== Dry-seed proteins of Arabidopsis thaliana dwa1 dwa2 overexpressing YFP-AFP2 compared with dwa1 dwa2 ==

Dry seeds of a dwa1 dwa2 double mutant line of Arabidopsis thaliana that overexpresses YFP-tagged AFP2 were compared with the untransformed double mutant. DWA1 and DWA2 are ubiquitin-ligase substrate receptors that restrain ABA responses, and their loss makes plants ABA-hypersensitive. AFP2 is a Ninja-family adaptor that binds ABI5 and recruits TOPLESS co-repressors to dampen ABA signalling. This comparison asks what AFP2 overexpression does when DWA1 and DWA2 are absent.

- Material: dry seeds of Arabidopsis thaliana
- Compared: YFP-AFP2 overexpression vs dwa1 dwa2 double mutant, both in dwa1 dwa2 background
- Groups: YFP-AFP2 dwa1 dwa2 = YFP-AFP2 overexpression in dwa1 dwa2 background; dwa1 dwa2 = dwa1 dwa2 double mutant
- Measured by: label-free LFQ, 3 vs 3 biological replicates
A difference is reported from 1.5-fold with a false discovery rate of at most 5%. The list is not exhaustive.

Of 2647 proteins compared, 146 were higher and 75 lower in “YFP-AFP2 dwa1 dwa2” than in “dwa1 dwa2”.

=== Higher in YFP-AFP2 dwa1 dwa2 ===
- BCA1 (Beta carbonic anhydrase 1, chloroplastic)  63-fold
- GLU1 (Ferredoxin-dependent glutamate synthase 1, chloroplastic/mitochondrial)  51-fold
- MLP423 (MLP-like protein 423)  42-fold
- RCA (Ribulose bisphosphate carboxylase/oxygenase activase, chloroplastic)  40-fold
- LHCB4.2 (Chlorophyll a-b binding protein CP29.2, chloroplastic)  31-fold
- LHCA3 (Photosystem I chlorophyll a/b-binding protein 3-1, chloroplastic)  26-fold
- GLN2 (Glutamine synthetase, chloroplastic/mitochondrial)  24-fold
- LTP1 (Non-specific lipid-transfer protein 1)  23-fold
- KIN2 (Stress-induced protein KIN2)  23-fold
- PSBQ2 (Oxygen-evolving enhancer protein 3-2, chloroplastic)  19-fold
- PSAN (Photosystem I reaction center subunit N, chloroplastic)  19-fold
- psaD1/PSAD2 (Photosystem I reaction center subunit II-1, chloroplastic)  19-fold
- PSAF (Photosystem I reaction center subunit III, chloroplastic)  14-fold
- RBCS-2B/RBCS-3B (Ribulose bisphosphate carboxylase small subunit 2B, chloroplastic)  13-fold
- LHCB4.1 (Chlorophyll a-b binding protein CP29.1, chloroplastic)  11-fold
- psbB (Photosystem II CP47 reaction center protein)  11-fold
- PSAL (Photosystem I reaction center subunit XI, chloroplastic)  11-fold
- psaA (Photosystem I P700 chlorophyll a apoprotein A1)  9.5-fold
- AT1G15820.1 (light harvesting complex photosystem II subunit 6)  8.8-fold
- PFP-ALPHA2 (Pyrophosphate--fructose 6-phosphate 1-phosphotransferase subunit alpha 2)  7.8-fold
- AGT1 (Serine--glyoxylate aminotransferase)  7.4-fold
- ESM1 (GDSL esterase/lipase ESM1)  7.2-fold
- At3g08030 (Uncharacterized protein At3g08030)  7.2-fold
- CSP41B (Chloroplast stem-loop binding protein of 41 kDa b, chloroplastic)  7.1-fold
- psaB (Photosystem I P700 chlorophyll a apoprotein A2)  7-fold
- psbD (Photosystem II D2 protein)  6.5-fold
- CHLI1/CHLI2 (Magnesium-chelatase subunit ChlI-1, chloroplastic)  6.4-fold
- LHCB1.3 (Chlorophyll a-b binding protein 1, chloroplastic)  6.4-fold
- LTO1 (Thiol-disulfide oxidoreductase LTO1)  6.2-fold
- psaC (Photosystem I iron-sulfur center)  5.9-fold
- PETs (Polyprotein of EF-Ts, chloroplastic)  5.9-fold
- psbE (Cytochrome b559 subunit alpha)  5.8-fold
- SCPL48 (Serine carboxypeptidase-like 48)  5.7-fold
- psbC (Photosystem II CP43 reaction center protein)  5.5-fold
- PSAE1 (Photosystem I reaction center subunit IV A, chloroplastic)  5.3-fold
- rbcL (Ribulose bisphosphate carboxylase large chain)  5.3-fold
- P5CSA (Delta-1-pyrroline-5-carboxylate synthase A)  5.2-fold
- GSTF6/GSTF7 (Glutathione S-transferase F6)  5.1-fold
- GAPCP1 (Glyceraldehyde-3-phosphate dehydrogenase GAPCP1, chloroplastic)  5-fold
- CCH (Copper transport protein CCH)  4.9-fold
- PSBO1 (Oxygen-evolving enhancer protein 1-1, chloroplastic)  4.9-fold
- atpF (ATP synthase subunit b, chloroplastic)  4.8-fold
- PSBP1 (Oxygen-evolving enhancer protein 2-1, chloroplastic)  4.5-fold
- LACS9 (Long chain acyl-CoA synthetase 9, chloroplastic)  4.3-fold
- psbA (Photosystem II protein D1)  4.3-fold
- At1g33590 (Leucine-rich repeat (LRR) family protein)  4.2-fold
- PATL1 (Patellin-1)  4-fold
- atpE (ATP synthase epsilon chain, chloroplastic)  3.9-fold
- AHA2 (ATPase 2, plasma membrane-type)  3.9-fold
- psbH (Photosystem II reaction center protein H)  3.6-fold
- PSBO2 (Oxygen-evolving enhancer protein 1-2, chloroplastic)  3.6-fold
- ATPD (ATP synthase subunit delta, chloroplastic)  3.6-fold
- ATPC1 (ATP synthase gamma chain 1, chloroplastic)  3.3-fold
- PFP-BETA1 (Pyrophosphate--fructose 6-phosphate 1-phosphotransferase subunit beta 1)  3.3-fold
- PCAP1 (Plasma membrane-associated cation-binding protein 1)  3.3-fold
- atpA (ATP synthase subunit alpha, chloroplastic)  3.2-fold
- PSB27-1 (Photosystem II repair protein PSB27-H1, chloroplastic)  3.2-fold
- At3g05500 (REF/SRPP-like protein At3g05500)  3.2-fold
- At5g48480 (Uncharacterized protein At5g48480)  3.2-fold
- GSA2 (Glutamate-1-semialdehyde 2,1-aminomutase 2, chloroplastic)  3.2-fold
- petA (Cytochrome f)  3.1-fold
- atpB (ATP synthase subunit beta, chloroplastic)  3.1-fold
- At1g13930 (Nodulin-related protein 2)  3-fold
- DHAR2 (Glutathione S-transferase DHAR2)  3-fold
- RPL4 (Large ribosomal subunit protein uL4c)  3-fold
- SHM1 (Serine hydroxymethyltransferase 1, mitochondrial)  2.9-fold
- At3g55800 (Sedoheptulose-1,7-bisphosphatase, chloroplastic)  2.8-fold
- ISA3 (Isoamylase 3, chloroplastic)  2.8-fold
- OMT1 (Flavone 3'-O-methyltransferase 1)  2.7-fold
- GLO1 (Glycolate oxidase 1)  2.7-fold
- RPL9 (Large ribosomal subunit protein bL9c)  2.6-fold
- TGG1 (Myrosinase 1)  2.6-fold
- PSBQ1 (Oxygen-evolving enhancer protein 3-1, chloroplastic)  2.5-fold
- FBA2 (Fructose-bisphosphate aldolase 2, chloroplastic)  2.4-fold
- RNS1 (Ribonuclease 1)  2.4-fold
- LTP4 (Non-specific lipid-transfer protein 4)  2.3-fold
- DXR (1-deoxy-D-xylulose 5-phosphate reductoisomerase, chloroplastic)  2.3-fold
- CPN60A1 (Chaperonin 60 subunit alpha 1, chloroplastic)  2.3-fold
- CHLP (Geranylgeranyl diphosphate reductase, chloroplastic)  2.3-fold
- PSAE2 (Photosystem I reaction center subunit IV B, chloroplastic)  2.3-fold
- rps5 (Small ribosomal subunit protein uS5c)  2.2-fold
- GLDP1 (Glycine dehydrogenase (decarboxylating) 1, mitochondrial)  2.2-fold
- RPL21 (Large ribosomal subunit protein bL21c)  2.2-fold
- HCF244 (Protein HIGH CHLOROPHYLL FLUORESCENCE PHENOTYPE 244, chloroplastic)  2.2-fold
- THF1 (Protein THYLAKOID FORMATION 1, chloroplastic)  2.2-fold
- E1-BETA-2/PDH-E1 BETA (Pyruvate dehydrogenase E1 component subunit beta-3, chloroplastic)  2.1-fold
- PKP2 (Plastidial pyruvate kinase 2)  2.1-fold
- GSA1 (Glutamate-1-semialdehyde 2,1-aminomutase 1, chloroplastic)  2.1-fold
- TUBB7 (Tubulin beta-7 chain)  2.1-fold
- RPS16-1 (Small ribosomal subunit protein bS16cy)  2.1-fold
- CEP1 (KDEL-tailed cysteine endopeptidase CEP1)  2.1-fold
- CPN60B1 (Chaperonin 60 subunit beta 1, chloroplastic)  2.1-fold
- FLR1 (Leucine-rich repeat protein FLOR 1)  2.1-fold
- CRT3 (Calreticulin-3)  2-fold
- CP31A (31 kDa ribonucleoprotein, chloroplastic)  1.9-fold
- GAPB (Glyceraldehyde-3-phosphate dehydrogenase GAPB, chloroplastic)  1.9-fold
- PAE3 (Pectin acetylesterase 3)  1.9-fold
- PME3 (Pectinesterase/pectinesterase inhibitor 3)  1.8-fold
- At5g43830 (DUF3700 domain-containing protein)  1.8-fold
- HPR (Glycerate dehydrogenase HPR, peroxisomal)  1.8-fold
- AHA1 (ATPase 1, plasma membrane-type)  1.8-fold
- HEMC (Porphobilinogen deaminase, chloroplastic)  1.8-fold
- FTSH5 (ATP-dependent zinc metalloprotease FTSH 5, chloroplastic)  1.8-fold
- PIP2-7 (Aquaporin PIP2-7)  1.8-fold
- TKL-1 (Transketolase-1, chloroplastic)  1.8-fold
- MDAR1 (Monodehydroascorbate reductase 1, peroxisomal)  1.7-fold
- AT5G62700.1 (tubulin beta chain 3)  1.7-fold
- WIN1 (Acetylornithine aminotransferase, chloroplastic/mitochondrial)  1.7-fold
- METK3 (S-adenosylmethionine synthase 3)  1.6-fold
- CAC3 (Acetyl-coenzyme A carboxylase carboxyl transferase subunit alpha, chloroplastic)  1.6-fold
- CBSX3 (CBS domain-containing protein CBSX3, mitochondrial)  1.5-fold

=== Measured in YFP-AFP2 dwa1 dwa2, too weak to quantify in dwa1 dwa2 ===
- LOX2 (Lipoxygenase 2, chloroplastic)  3/3 replicates
- CATHB3 (Cathepsin B-like protease 3)  3/3 replicates
- TGG2 (Myrosinase 2)  3/3 replicates
- LHCB2.1/LHCB2.2/LHCB2.4 (Chlorophyll a-b binding protein 2.1, chloroplastic)  3/3 replicates
- BGLU18 (Beta-D-glucopyranosyl abscisate beta-glucosidase)  3/3 replicates
- VSP2 (Vegetative storage protein 2)  3/3 replicates
- BCAT3 (Branched-chain-amino-acid aminotransferase 3, chloroplastic)  3/3 replicates
- GLP1 (Germin-like protein subfamily 3 member 1)  3/3 replicates
- PIP2-1 (Aquaporin PIP2-1)  3/3 replicates
- JAL35 (Jacalin-related lectin 35)  3/3 replicates
- CAD9 (Probable cinnamyl alcohol dehydrogenase 9)  3/3 replicates
- FTSH2 (ATP-dependent zinc metalloprotease FTSH 2, chloroplastic)  3/3 replicates
- APX1 (L-ascorbate peroxidase 1, cytosolic)  3/3 replicates
- PKSA (Type III polyketide synthase A)  3/3 replicates
- KIN1 (Stress-induced protein KIN1)  3/3 replicates
- At1g26850 (Probable methyltransferase PMT2)  3/3 replicates
- ALEU (Thiol protease aleurain)  3/3 replicates
- CLC2 (Clathrin light chain 2)  3/3 replicates
- BAN (Anthocyanidin reductase)  3/3 replicates
- AXS1 (UDP-D-apiose/UDP-D-xylose synthase 1)  3/3 replicates
- RD19A (Cysteine protease RD19A)  3/3 replicates
- COR15A (Protein COLD-REGULATED 15A, chloroplastic)  3/3 replicates
- GLYK (D-glycerate 3-kinase, chloroplastic)  3/3 replicates
- MAP65-1 (65-kDa microtubule-associated protein 1)  3/3 replicates
- OS9 (Protein OS-9 homolog)  3/3 replicates
- At1g75030 (thaumatin-like protein 3)  3/3 replicates
- LACS1 (Long chain acyl-CoA synthetase 1)  3/3 replicates
- SBT3.13 (Subtilisin-like protease SBT3.13)  3/3 replicates
- DGR2/At5g11420 (Protein DUF642 L-GALACTONO-1,4-LACTONE-RESPONSIVE GENE 2)  3/3 replicates
- GAD2 (Glutamate decarboxylase 2)  3/3 replicates
- FER1 (Ferritin-1, chloroplastic)  3/3 replicates
- At3g15450 (Aluminum induced protein with YGL and LRDR motifs)  3/3 replicates
- BCAT5 (Branched-chain-amino-acid aminotransferase 5, chloroplastic)  3/3 replicates
- XTH4 (Xyloglucan endotransglucosylase/hydrolase protein 4)  3/3 replicates
- PORB/PORC (Protochlorophyllide reductase B, chloroplastic)  3/3 replicates

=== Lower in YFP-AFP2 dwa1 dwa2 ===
- PDF1.1/PDF1.2C/PDF1.2A/… (Defensin-like protein 13)  3.9-fold
- LTI65 (Low-temperature-induced 65 kDa protein)  3.8-fold
- TMK3 (Receptor-like kinase TMK3)  3.8-fold
- At5g35660 (Uncharacterized protein At5g35660)  3.7-fold
- EM6 (Em-like protein GEA6)  3.6-fold
- AIG2LB (AIG2-like protein B)  3.5-fold
- BGLU19 (Beta-glucosidase 19)  3.4-fold
- HSP17.6B (17.6 kDa class I heat shock protein 2)  3.3-fold
- RDL4 (Probable cysteine protease RDL4)  3.2-fold
- UGT88A1 (UDP-glycosyltransferase 88A1)  3.2-fold
- AIG2LA (AIG2-like protein A)  3-fold
- At2g29300/At2g29320 (Tropinone reductase homolog At2g29300)  2.9-fold
- UGT80A2 (Sterol 3-beta-glucosyltransferase UGT80A2)  2.8-fold
- RAB28 (Late embryogenesis abundant protein 31)  2.8-fold
- HSP17.4A (17.4 kDa class I heat shock protein)  2.7-fold
- HSP26.5 (26.5 kDa heat shock protein, mitochondrial)  2.6-fold
- At2g19320 (At2g19320)  2.5-fold
- At1g27990 (AT1G27990 protein)  2.5-fold
- At2g42560 (Seed maturation protein)  2.4-fold
- At5g10950 (Tudor/PWWP/MBT superfamily protein)  2.4-fold
- HSP70-5 (Heat shock 70 kDa protein 5)  2.3-fold
- AT4G36600.1  2.3-fold
- At3g05260 (Glucose and ribitol dehydrogenase homolog 2)  2.3-fold
- At5g01670 (At5g01670)  2.2-fold
- PIMT2 (Protein-L-isoaspartate O-methyltransferase 2)  2.2-fold
- AT5G22460.3  2.2-fold
- At1g14930 ((thale cress) hypothetical protein)  2.1-fold
- ECP31 (Late embryogenesis abundant protein 32)  2.1-fold
- At1g16770 (Uncharacterized protein)  2.1-fold
- At3g53040 (Late embryogenesis abundant protein At3g53040)  2.1-fold
- HOP3 (Hsp70-Hsp90 organizing protein 3)  2.1-fold
- AT1G16850.1  2.1-fold
- LEA46 (Late embryogenesis abundant protein 46)  2.1-fold
- At3g58450 ((thale cress) hypothetical protein)  2.1-fold
- OBAP1A (Oil body-associated protein 1A)  2.1-fold
- At4g31830 ((thale cress) hypothetical protein)  2-fold
- ChlADR1 (NADPH-dependent aldehyde reductase 1, chloroplastic)  2-fold
- LEA7 (Late embryogenesis abundant protein 7)  2-fold
- At4g27530 ((thale cress) hypothetical protein)  2-fold
- At3g17520 (Late embryogenesis abundant protein (LEA) family protein)  2-fold
- At3g15280 ((thale cress) hypothetical protein)  2-fold
- At5g10730 (NAD(P)-binding domain-containing protein)  2-fold
- At1g14940 (Bet v I/Major latex protein domain-containing protein)  2-fold
- At2g18340 (Late embryogenesis abundant domain-containing protein / LEA domain-containing protein)  1.9-fold
- At1g32710 (Putative cytochrome c oxidase subunit 6b-like)  1.9-fold
- HSP90-1 (Heat shock protein 90-1)  1.9-fold
- SRK2B (Serine/threonine-protein kinase SRK2B)  1.9-fold
- At2g46140 (Desiccation-related protein At2g46140)  1.9-fold
- HSP17.7 (17.7 kDa class II heat shock protein)  1.9-fold
- XTH25 (Probable xyloglucan endotransglucosylase/hydrolase protein 25)  1.8-fold
- HVA22B (HVA22-like protein b)  1.8-fold
- At5g44310 (Late embryogenesis abundant protein (LEA) family protein)  1.8-fold
- CLPB1 (Chaperone protein ClpB1)  1.8-fold
- At5g14240 (Uncharacterized protein At5g14240)  1.8-fold
- NADP-ME1 (NADP-dependent malic enzyme 1)  1.8-fold
- At4g03200 (Uncharacterized protein At4g03200)  1.7-fold
- IPS2 (Inositol-3-phosphate synthase isozyme 2)  1.7-fold
- At5g61510 (Probable quinone oxidoreductase)  1.7-fold
- At3g10020 (Plant/protein)  1.7-fold
- PAP85 (Vicilin-like seed storage protein At3g22640)  1.7-fold
- PXG2 (Peroxygenase 2)  1.7-fold
- PARP3 (Protein ADP-ribosyltransferase PARP3)  1.7-fold
- PXG1 (Peroxygenase 1)  1.7-fold
- At1g07985 (Expressed protein)  1.7-fold
- LTP2 (Non-specific lipid-transfer protein 2)  1.7-fold
- At2g33590 (CCR(Cinnamoyl coA:NADP oxidoreductase)-like 1)  1.6-fold
- At5g40420 (Oleosin 21.2 kDa)  1.6-fold
- At5g01300 (PEBP (Phosphatidylethanolamine-binding protein) family protein)  1.6-fold
- CEQORH (Chloroplast envelope quinone oxidoreductase homolog)  1.6-fold
- OBAP2A (Oil body-associated protein 2A)  1.6-fold
- At1g50380 (Prolyl endopeptidase)  1.6-fold
- At1g72100 (Late embryogenesis abundant domain-containing protein / LEA domain-containing protein)  1.6-fold
- LEA29 (Late embryogenesis abundant protein 29)  1.5-fold
- AT2G45510.1 (cytochrome P450, family 704, subfamily A, polypeptide 2)  1.5-fold
- PPI1 (Proton pump-interactor 1)  1.5-fold

Many chloroplast proteins are much higher in the overexpressing seeds, among them light-harvesting complexes, photosystem subunits, Rubisco activase and glutamine synthetase, together with jasmonate-associated proteins such as LOX2 and VSP2. Proteins of late seed maturation are lower, including EM6, RAB28, ECP31, LEA7, small heat shock proteins and the repair enzyme PIMT2. The chloroplast proteins in a dry seed are remnants of embryo plastids, so their rise likely reflects incomplete degreening.